DAP, Death-associated protein 1, Bos taurus [Q5EAE6]

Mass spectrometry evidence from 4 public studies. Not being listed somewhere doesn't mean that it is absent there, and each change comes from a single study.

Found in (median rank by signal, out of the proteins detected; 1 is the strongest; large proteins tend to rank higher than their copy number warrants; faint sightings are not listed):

myoblasts  rank 570 of 4800 (1 study)
MDBK cells  rank 1500 of 3100 (1 study)
MDBK cells (Bos taurus with Caprine alphaherpesvirus 1)  rank 1600 of 3100 (1 study)
anterior pituitary  rank 1800 of 3800 (1 study)
testis  rank 2200 of 4400 (1 study)